# Probable peptidyl-alpha-hydroxyglycine alpha-amidating lyase pgal-1 (pgal-1), Caenorhabditis elegans [P91268]

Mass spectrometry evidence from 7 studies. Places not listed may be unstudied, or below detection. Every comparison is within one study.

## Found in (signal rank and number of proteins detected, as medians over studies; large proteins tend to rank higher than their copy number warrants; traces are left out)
- dauer larva  rank 1700 of 3100 (1 study)
- whole body  rank 2300 of 5100 (3 studies, 2100 to 2600)
- L4 larva  rank 3300 of 6000 (1 study)
- young adult  rank 3100 of 5200 (2 studies, 3000 to 3200)

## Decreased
- whole daf-2(e1370) mutant Caenorhabditis elegans larvae | L3 larvae (exiting dauer) vs dauer larvae | quantified only in dauer (n=3)